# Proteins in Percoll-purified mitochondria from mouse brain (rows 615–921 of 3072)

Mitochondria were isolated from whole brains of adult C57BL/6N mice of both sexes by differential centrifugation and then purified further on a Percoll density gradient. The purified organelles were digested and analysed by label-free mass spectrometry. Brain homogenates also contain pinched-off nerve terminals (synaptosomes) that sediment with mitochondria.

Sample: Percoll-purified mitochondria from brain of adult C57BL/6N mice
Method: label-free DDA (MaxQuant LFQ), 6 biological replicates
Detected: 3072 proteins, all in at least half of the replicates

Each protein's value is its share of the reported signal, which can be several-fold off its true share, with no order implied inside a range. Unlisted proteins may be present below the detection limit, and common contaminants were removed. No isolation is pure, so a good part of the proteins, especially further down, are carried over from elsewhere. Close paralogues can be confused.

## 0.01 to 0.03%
gene	protein_name	known_location
Aars1	Alanine--tRNA ligase, cytoplasmic	cytoplasm and nucleus
Abcb7	Iron-sulfur clusters transporter ABCB7, mitochondrial	mitochondrion
Abcb8	Mitochondrial potassium channel ATP-binding subunit	mitochondrion
Abhd11	sn-1-specific diacylglycerol lipase ABHD11	mitochondrion
Abi1	Abl interactor 1	cytoplasm and nucleus
Acad8	Isobutyryl-CoA dehydrogenase, mitochondrial	mitochondrion
Acads	Short-chain specific acyl-CoA dehydrogenase, mitochondrial	mitochondrion
Acot7	Cytosolic acyl coenzyme A thioester hydrolase	cytoplasm and cytosol
Acsbg1	Long-chain-fatty-acid--CoA ligase ACSBG1	cytoplasm and cytoplasmic vesicle
Acsf3	Malonate--CoA ligase ACSF3, mitochondrial	mitochondrion
Acsl1	Long-chain-fatty-acid--CoA ligase 1	mitochondrion and peroxisome
Actr1a	Alpha-centractin	cytoplasm and cytoskeleton
Adam22	Disintegrin and metalloproteinase domain-containing protein 22	cell membrane and cell projection
Adam23	Disintegrin and metalloproteinase domain-containing protein 23	cell membrane and secreted
Add2	Beta-adducin	cytoplasm and cytoskeleton
Ak2	Adenylate kinase 2, mitochondrial	mitochondrion
Akap5	A-kinase anchor protein 5	postsynaptic recycling endosome membrane and cell projection
Akr1a1	Aldo-keto reductase family 1 member A1	cytoplasm and cytosol
Akr1b10	aldose reductase	
Akr7a2	Aflatoxin B1 aldehyde reductase member 2	mitochondrion and Golgi
Alb	Albumin	secreted
Alcam	CD166 antigen	cell membrane and cell projection
Aldh18a1	Delta-1-pyrroline-5-carboxylate synthase	mitochondrion
Aldh1a1	Aldehyde dehydrogenase 1A1	cytoplasm and cytosol
Aldh1l1	Cytosolic 10-formyltetrahydrofolate dehydrogenase	cytoplasm and cytosol
Aldh9a1	4-trimethylaminobutyraldehyde dehydrogenase	cytoplasm and cytosol
Ank3	Ankyrin 3, epithelial	
Anxa7	Annexin A7	
Ap2s1	AP-2 complex subunit sigma	cell membrane and membrane
Ap3d1	AP-3 complex subunit delta-1	cytoplasm and Golgi
Apoo	MICOS complex subunit Mic26	mitochondrion and endoplasmic reticulum
Apool	MICOS complex subunit Mic27	mitochondrion
Arfgap1	ADP-ribosylation factor GTPase-activating protein 1	
Arhgap1	Rho GTPase-activating protein 1	cytoplasm
Armc10	Armadillo repeat-containing protein 10	endoplasmic reticulum and mitochondrion
Arpc1a	Actin-related protein 2/3 complex subunit 1A	cytoplasm and cytoskeleton
Arpc3	Actin-related protein 2/3 complex subunit 3	cytoplasm and cytoskeleton
Arpc4	Actin-related protein 2/3 complex subunit 4	cytoplasm and cytoskeleton
Arpc5l	Actin-related protein 2/3 complex subunit 5-like protein	cytoplasm and cytoskeleton
Asrgl1	Isoaspartyl peptidase/L-asparaginase	cytoplasm
Atad1	Outer mitochondrial transmembrane helix translocase	mitochondrion and peroxisome
Atl1	Atlastin-1	endoplasmic reticulum and Golgi
Atp1b3	Sodium/potassium-transporting ATPase subunit beta-3	apical cell membrane and basolateral cell membrane
Atp8a1	Phospholipid-transporting ATPase IA	cytoplasmic vesicle and secretory vesicle
Bcat1	Branched-chain-amino-acid aminotransferase, cytosolic	cytoplasm
Bckdha	2-oxoisovalerate dehydrogenase subunit alpha, mitochondrial	mitochondrion
Bcl2l13	Bcl-2-like protein 13	mitochondrion
Bsg	Basigin	cell membrane and photoreceptor inner segment
Cadm1	Cell adhesion molecule 1	cell membrane and synaptic cell membrane
Cadm4	Cell adhesion molecule 4	membrane
Calb1	Calbindin	
Camk2d	calcium/calmodulin-dependent protein kinase	
Camk2g	Calcium/calmodulin-dependent protein kinase type II subunit gamma	sarcoplasmic reticulum membrane
Cap2	Adenylyl cyclase-associated protein 2	cell membrane
Cask	Peripheral plasma membrane protein CASK	nucleus and cytoplasm
Cct4	T-complex protein 1 subunit delta	cytoplasm and melanosome
Cct6a	T-complex protein 1 subunit zeta	cytoplasm
Cct7	T-complex protein 1 subunit eta	cytoplasm
Cd47	Leukocyte surface antigen CD47	cell membrane
Cdh13	Cadherin-13	cell membrane and cytoplasm
Cit	Citron Rho-interacting kinase	cytoplasm
Clasp2	CLIP-associating protein 2	cytoplasm and cytoskeleton
Cldn11	Claudin-11	cell junction and tight junction
Clip2	CAP-Gly domain-containing linker protein 2	cytoplasm and cytoskeleton
Clpb	Mitochondrial disaggregase	mitochondrion
Cmpk1	UMP-CMP kinase	nucleus and cytoplasm
Cmpk2	UMP-CMP kinase 2, mitochondrial	mitochondrion
Cndp2	Cytosolic non-specific dipeptidase	cytoplasm
Cnrip1	CB1 cannabinoid receptor-interacting protein 1	
Comtd1	Catechol O-methyltransferase domain-containing protein 1	membrane
Coq6	Ubiquinone biosynthesis monooxygenase COQ6, mitochondrial	mitochondrion and Golgi
Coq7	NADPH-dependent 3-demethoxyubiquinone 3-hydroxylase, mitochondrial	mitochondrion
Cotl1	Coactosin-like protein	cytoplasm and cytoskeleton
Cpe	Carboxypeptidase E	cytoplasmic vesicle and secretory vesicle
Cryzl2	Quinone oxidoreductase-like protein 2	
Csrp1	Cysteine and glycine-rich protein 1	nucleus
Ctnnd2	Catenin delta-2	nucleus and cell junction
Cuta	Protein CutA	
Dbnl	Drebrin-like protein	cytoplasm and cytoskeleton
Dclk1	Serine/threonine-protein kinase DCLK1	
Ddt	D-dopachrome decarboxylase	cytoplasm
Dhrs1	Dehydrogenase/reductase SDR family member 1	endoplasmic reticulum
Dhrs4	Dehydrogenase/reductase SDR family member 4	peroxisome
Dlg1	Disks large homolog 1	cell membrane and basolateral cell membrane
Dlg3	Disks large homolog 3	
Dnaja2	DnaJ homolog subfamily A member 2	membrane
Dnaja3	DnaJ homolog subfamily A member 3, mitochondrial	mitochondrion and cytoplasm
Dnm2	Dynamin-2	
Dpp10	Inactive dipeptidyl peptidase 10	cell membrane
Dstn	Destrin	
Dynll2	Dynein light chain 2, cytoplasmic	cytoplasm and cytoskeleton
Eci2	Enoyl-CoA delta isomerase 2	mitochondrion and peroxisome
Eif5a	Eukaryotic translation initiation factor 5A-1	cytoplasm and nucleus
Epdr1	Mammalian ependymin-related protein 1	lysosome and secreted
Epn1	Epsin-1	cytoplasm and cell membrane
Ezr	Ezrin	apical cell membrane and cell projection
Fam136a	Protein FAM136A	
Fdxr	NADPH:adrenodoxin oxidoreductase, mitochondrial	mitochondrion
Fis1	Mitochondrial fission 1 protein	mitochondrion and peroxisome
Fkbp1a	Peptidyl-prolyl cis-trans isomerase FKBP1A	cytoplasm and cytosol
Fkbp8	Peptidyl-prolyl cis-trans isomerase FKBP8	mitochondrion
Flot1	Flotillin-1	cell membrane and endosome
Fxyd6	FXYD domain-containing ion transport regulator 6	cell membrane
Gabbr2	Gamma-aminobutyric acid type B receptor subunit 2	cell membrane and postsynaptic cell membrane
Ganab	Neutral alpha-glucosidase AB	endoplasmic reticulum and Golgi
Gcdh	Glutaryl-CoA dehydrogenase, mitochondrial	mitochondrion
Gdap1l1	Ganglioside-induced differentiation-associated protein 1-like 1	
Gja1	Gap junction alpha-1 protein	cell membrane and cell junction
Gldc	Glycine dehydrogenase (decarboxylating), mitochondrial	mitochondrion
Glo1	Lactoylglutathione lyase	
Glrx5	Glutaredoxin-related protein 5, mitochondrial	mitochondrion
Gnai1	Guanine nucleotide-binding protein G(i) subunit alpha-1	nucleus and cytoplasm
Gnb5	Guanine nucleotide-binding protein subunit beta-5	membrane
Gng3	Guanine nucleotide-binding protein G(I)/G(S)/G(O) subunit gamma-3	cell membrane
Gpm6b	Neuronal membrane glycoprotein M6-b	membrane and cell membrane
Gpr158	Metabotropic glycine receptor	cell membrane and postsynaptic cell membrane
Gpx4	Phospholipid hydroperoxide glutathione peroxidase GPX4	mitochondrion and cytoplasm
Gstk1	Glutathione S-transferase kappa 1	mitochondrion
Gstz1	Maleylacetoacetate isomerase	cytoplasm
Hccs	Holocytochrome c-type synthase	mitochondrion and membrane
Hebp1	Heme-binding protein 1	cytoplasm
Hexb	Beta-hexosaminidase subunit beta	lysosome and cytoplasmic vesicle
Hpcal4	Hippocalcin-like protein 4	
Hprt1	Hypoxanthine-guanine phosphoribosyltransferase	cytoplasm
Hsd17b4	Peroxisomal multifunctional enzyme type 2	peroxisome
Hsdl2	Hydroxysteroid dehydrogenase-like protein 2	peroxisome and mitochondrion
Hyou1	Hypoxia up-regulated protein 1	endoplasmic reticulum
Icam5	Intercellular adhesion molecule 5	membrane
Idh1	Isocitrate dehydrogenase [NADP] cytoplasmic	cytoplasm and cytosol
Impa1	Inositol monophosphatase 1	cytoplasm
Iqsec2	IQ motif and SEC7 domain-containing protein 2	cytoplasm
Isca2	Iron-sulfur cluster assembly 2 homolog, mitochondrial	mitochondrion
Iscu	Iron-sulfur cluster assembly enzyme ISCU	mitochondrion
Kiaa0513	Uncharacterized protein KIAA0513	
Kif21a	Kinesin-like protein KIF21A	cytoplasm and cytoskeleton
Kif2a	Kinesin-like protein KIF2A	cytoplasm and cytoskeleton
Kif5b	Kinesin-1 heavy chain	cytoplasm and cytoskeleton
Klc2	Kinesin light chain 2	cytoplasm and cytoskeleton
Kpnb1	Importin subunit beta-1	cytoplasm and nucleus
Ktn1	Kinectin	
L2hgdh	L-2-hydroxyglutarate dehydrogenase, mitochondrial	mitochondrion
Lgi1	Leucine-rich glioma-inactivated protein 1	secreted and synapse
Lin7c	Protein lin-7 homolog C	cell membrane and basolateral cell membrane
Lyrm4	LYR motif-containing protein 4	mitochondrion and nucleus
Macf1	Microtubule-actin cross-linking factor 1, isoforms 1/2/3/4	cytoplasm and cytoskeleton
Macrod1	ADP-ribose glycohydrolase MACROD1	nucleus
Madd	MAP kinase-activating death domain protein	cell membrane and cytoplasm
Mag	Myelin-associated glycoprotein	cell membrane and membrane raft
Mapre2	Microtubule-associated protein RP/EB family member 2	cytoplasm and cytoskeleton
Mapre3	Microtubule-associated protein RP/EB family member 3	cytoplasm and cytoskeleton
Marcks	Myristoylated alanine-rich C-kinase substrate	cell membrane and cytoplasm
Mff	Mitochondrial fission factor	mitochondrion and peroxisome
Mfn2	Mitofusin-2	mitochondrion
Micos10	MICOS complex subunit Mic10	mitochondrion
Micos13	MICOS complex subunit MIC13	mitochondrion
Micu1	Calcium uptake protein 1, mitochondrial	mitochondrion
Micu3	Calcium uptake protein 3, mitochondrial	mitochondrion
Mog	Myelin-oligodendrocyte glycoprotein	membrane
Mpc1	Mitochondrial pyruvate carrier 1	mitochondrion
Mpp2	MAGUK p55 subfamily member 2	cell projection and dendrite
Mrps22	Small ribosomal subunit protein mS22	mitochondrion
Mrrf	Ribosome-recycling factor, mitochondrial	mitochondrion
Msn	Moesin	cell membrane and cytoplasm
mt-Co3	Cytochrome c oxidase subunit 3	mitochondrion
Mthfd1	C-1-tetrahydrofolate synthase, cytoplasmic	cytoplasm
Mtnd4	NADH-ubiquinone oxidoreductase chain 4	mitochondrion
Mtpn	Myotrophin	cytoplasm and nucleus
Myl6	Myosin light polypeptide 6	
Myo18a	Unconventional myosin-XVIIIa	Golgi and cytoplasm
Nadk2	NAD kinase 2, mitochondrial	mitochondrion
Ncdn	Neurochondrin	cytoplasm and cytosol
Ndufa11	NADH dehydrogenase [ubiquinone] 1 alpha subcomplex subunit 11	mitochondrion
Ndufb1	NADH dehydrogenase [ubiquinone] 1 beta subcomplex subunit 1	mitochondrion
Ndufb11	NADH dehydrogenase [ubiquinone] 1 beta subcomplex subunit 11, mitochondrial	mitochondrion
Nefl	Neurofilament light polypeptide	cell projection and axon
Nefm	Neurofilament medium polypeptide	cytoplasm and cytoskeleton
Nfu1	NFU1 iron-sulfur cluster scaffold homolog, mitochondrial	mitochondrion and cytoplasm
Nit2	Omega-amidase NIT2	cytoplasm
Nrcam	Neuronal cell adhesion molecule	cell membrane and cell projection
Nsfl1c	NSFL1 cofactor p47	nucleus and Golgi
Ogt	UDP-N-acetylglucosamine--peptide N-acetylglucosaminyltransferase 110 kDa subunit	cytoplasm and nucleus
Omg	Oligodendrocyte-myelin glycoprotein	cell membrane
Pacs1	Phosphofurin acidic cluster sorting protein 1	Golgi
Pafah1b1	Platelet-activating factor acetylhydrolase IB subunit beta	cytoplasm and cytoskeleton
Pafah1b2	Platelet-activating factor acetylhydrolase IB subunit alpha2	cytoplasm
Pak1	Serine/threonine-protein kinase PAK 1	cytoplasm and cell junction
Pak2	Serine/threonine-protein kinase PAK 2	cytoplasm and nucleus
Pals2	Protein PALS2	membrane
Pam16	Mitochondrial import inner membrane translocase subunit TIM16	mitochondrion
Pcbp1	Poly(rC)-binding protein 1	nucleus and cytoplasm
Pcdh1	Protocadherin 1	
Pdcd6ip	Programmed cell death 6-interacting protein	cytoplasm and cytosol
Pdia4	Protein disulfide-isomerase A4	endoplasmic reticulum and melanosome
Pdia6	Protein disulfide-isomerase A6	endoplasmic reticulum and cell membrane
Pdk1	[Pyruvate dehydrogenase (acetyl-transferring)] kinase isozyme 1, mitochondrial	mitochondrion
Pdp1	[Pyruvate dehydrogenase [acetyl-transferring]]-phosphatase 1, mitochondrial	mitochondrion
Pfkl	ATP-dependent 6-phosphofructokinase, liver type	cytoplasm
Pfn1	Profilin-1	cytoplasm and cytoskeleton
Pgrmc1	Membrane-associated progesterone receptor component 1	microsome membrane and endoplasmic reticulum
Phgdh	D-3-phosphoglycerate dehydrogenase	
Phyhip	Phytanoyl-CoA hydroxylase-interacting protein	
Phyhipl	Phytanoyl-CoA hydroxylase-interacting protein-like	
Pi4ka	Phosphatidylinositol 4-kinase alpha	cytoplasm and cell membrane
Pip4k2a	Phosphatidylinositol 5-phosphate 4-kinase type-2 alpha	cell membrane and nucleus
Pip5k1c	Phosphatidylinositol 4-phosphate 5-kinase type-1 gamma	cell membrane and endomembrane system
Pmpcb	Mitochondrial-processing peptidase subunit beta	mitochondrion
Pnpt1	Polyribonucleotide nucleotidyltransferase 1, mitochondrial	cytoplasm and mitochondrion
Por	NADPH--cytochrome P450 reductase	endoplasmic reticulum
Ppid	Peptidyl-prolyl cis-trans isomerase D	cytoplasm and nucleus
Ppp1cc	Serine/threonine-protein phosphatase PP1-gamma catalytic subunit	cytoplasm and nucleus
Ppp3cb	Serine/threonine-protein phosphatase 2B catalytic subunit beta isoform	cytoplasm
Ppt1	Palmitoyl-protein thioesterase 1	lysosome and secreted
Prkar2a	cAMP-dependent protein kinase type II-alpha regulatory subunit	cytoplasm and cell membrane
Prkcb	Protein kinase C beta type	cytoplasm and nucleus
Prnp	Major prion protein	cell membrane and Golgi
Prxl2a	Peroxiredoxin-like 2A	cytoplasm and secreted
Psat1	Phosphoserine aminotransferase	
Psd3	PH and SEC7 domain-containing protein 3	cell membrane and cell projection
Psma1	Proteasome subunit alpha type-1	cytoplasm and nucleus
Psmd2	26S proteasome non-ATPase regulatory subunit 2	
Pycr2	Pyrroline-5-carboxylate reductase 2	cytoplasm and mitochondrion
Qdpr	Dihydropteridine reductase	
Rab18	Ras-related protein Rab-18	endoplasmic reticulum and Golgi
Rab1b	Ras-related protein Rab-1B	cytoplasm and membrane
Rab35	Ras-related protein Rab-35	cell membrane and membrane
Rab5a	Ras-related protein Rab-5A	cell membrane and early endosome membrane
Rab5c	Ras-related protein Rab-5C	cell membrane and early endosome membrane
Ran	GTP-binding nuclear protein Ran	nucleus and cytoplasm
Rap2b	Ras-related protein Rap-2b	recycling endosome membrane
Rapgef4	Rap guanine nucleotide exchange factor 4	cytoplasm and membrane
Rasal1	RasGAP-activating-like protein 1	
Rcn2	Reticulocalbin-2	endoplasmic reticulum
Reep5	Receptor expression-enhancing protein 5	endoplasmic reticulum and sarcoplasmic reticulum membrane
Rhoa	Transforming protein RhoA	cell membrane and cytoplasm
Rhot1	Mitochondrial Rho GTPase 1	mitochondrion
Rida	2-iminobutanoate/2-iminopropanoate deaminase	cytoplasm and nucleus
Rims1	Regulating synaptic membrane exocytosis protein 1	cell membrane and synapse
Rogdi	Protein rogdi homolog	nucleus and presynapse
Rpn1	Dolichyl-diphosphooligosaccharide--protein glycosyltransferase subunit 1	endoplasmic reticulum
Rrbp1	Ribosome-binding protein 1	endoplasmic reticulum
Rufy3	Protein RUFY3	cytoplasm and endomembrane system
S100b	Protein S100-B	cytoplasm and nucleus
Scamp1	Secretory carrier-associated membrane protein 1	Golgi and recycling endosome membrane
Scamp5	Secretory carrier-associated membrane protein 5	cell membrane and Golgi
Sccpdh	Saccharopine dehydrogenase-like oxidoreductase	
Scn2a	Sodium channel protein type 2 subunit alpha	cell membrane
Scp2	Sterol carrier protein 2	cytoplasm and peroxisome
Scrn1	Secernin-1	cytoplasm
Septin4	Septin-4	cytoplasm and cell projection
Septin9	Septin-9	cytoplasm and cytoskeleton
Sgip1	SH3-containing GRB2-like protein 3-interacting protein 1	membrane and clathrin-coated pit
Sh3bgrl3	SH3 domain-binding glutamic acid-rich-like protein 3	cytoplasm and cytosol
Shank1	SH3 and multiple ankyrin repeat domains protein 1	cytoplasm and synapse
Shank2	SH3 and multiple ankyrin repeat domains protein 2	apical cell membrane and cytoplasm
Shmt2	Serine hydroxymethyltransferase, mitochondrial	mitochondrion and cytoplasm
Sirt2	NAD-dependent protein deacetylase sirtuin-2	nucleus and cytoplasm
Sirt5	NAD-dependent protein deacylase sirtuin-5, mitochondrial	mitochondrion and cytoplasm
Skp1	S-phase kinase-associated protein 1	
Skt	Sickle tail protein	cytoplasm and cytoskeleton
Slc17a6	Vesicular glutamate transporter 2	cytoplasmic vesicle and secretory vesicle
Slc25a13	Electrogenic aspartate/glutamate antiporter SLC25A13, mitochondrial	mitochondrion
Slc25a18	Mitochondrial glutamate carrier 2	mitochondrion
Slc25a20	Mitochondrial carnitine/acylcarnitine carrier protein	mitochondrion
Slc25a51	Mitochondrial nicotinamide adenine dinucleotide transporter SLC25A51	mitochondrion
Slc30a9	Proton-coupled zinc antiporter SLC30A9, mitochondrial	mitochondrion and nucleus
Slc4a10	Sodium-driven chloride bicarbonate exchanger	basolateral cell membrane and apical cell membrane
Slc8a1	Sodium/calcium exchanger 1	cell membrane
Slirp	SRA stem-loop-interacting RNA-binding protein, mitochondrial	mitochondrion and nucleus
Snap47	Synaptosomal-associated protein 47	endomembrane system and cytoplasm
Spr	Sepiapterin reductase	cytoplasm
Ssbp1	Single-stranded DNA-binding protein, mitochondrial	mitochondrion
St13	Hsc70-interacting protein	cytoplasm
Stx12	Syntaxin-12	endosome membrane and Golgi
Suox	Sulfite oxidase, mitochondrial	mitochondrion
Syngr1	Synaptogyrin-1	cytoplasmic vesicle and secretory vesicle
Synj2bp	Synaptojanin-2-binding protein	mitochondrion and cytoplasm
Synpo	Synaptopodin	cytoplasm and cytoskeleton
Tcp1	T-complex protein 1 subunit alpha	cytoplasm and cytosol
Thnsl1	Threonine synthase-like 1	
Timm29	Mitochondrial import inner membrane translocase subunit Tim29	mitochondrion
Timm8b	Mitochondrial import inner membrane translocase subunit Tim8 B	mitochondrion
Tmem65	Transmembrane protein 65	cell membrane and mitochondrion
Tmod2	Tropomodulin-2	cytoplasm and cytoskeleton
Tomm40	Mitochondrial import receptor subunit TOM40 homolog	mitochondrion
Tpp1	Tripeptidyl-peptidase 1	lysosome and melanosome
Tsfm	Elongation factor Ts, mitochondrial	mitochondrion
Txn	Thioredoxin	nucleus and cytoplasm
Ube2l3	Ubiquitin-conjugating enzyme E2 L3	nucleus and cytoplasm
Ube2v2	Ubiquitin-conjugating enzyme E2 variant 2	
Vamp1	Vesicle-associated membrane protein 1	cytoplasmic vesicle and secretory vesicle
Vat1l	Synaptic vesicle membrane protein VAT-1 homolog-like	
Vgf	Neurosecretory protein VGF	secreted and cytoplasmic vesicle
Wasf1	Actin-binding protein WASF1	cytoplasm and cytoskeleton

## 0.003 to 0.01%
gene_name	name	known_location
Akr1b1	Aldo-keto reductase family 1 member B1	cytoplasm
Cntnap2	Contactin-associated protein-like 2	membrane and cell projection
Gcat	2-amino-3-ketobutyrate coenzyme A ligase, mitochondrial	mitochondrion and nucleus
Git1	ARF GTPase-activating protein GIT1	cytoplasm and presynapse
Hdhd2	Haloacid dehalogenase-like hydrolase domain-containing protein 2	
Lancl2	LanC-like protein 2	nucleus and cytoplasm
Lrp1	Prolow-density lipoprotein receptor-related protein 1	cell membrane and membrane
Lta4h	Leukotriene A-4 hydrolase	cytoplasm
Prkacb	cAMP-dependent protein kinase catalytic subunit beta	cytoplasm and cell membrane
Psma3	Proteasome subunit alpha type-3	cytoplasm and nucleus
Taco1	Translational activator of cytochrome c oxidase 1	mitochondrion
Tom1l2	TOM1-like protein 2	
Tspan7	Tetraspanin-7	membrane
Unc13a	Protein unc-13 homolog A	cytoplasm and cell membrane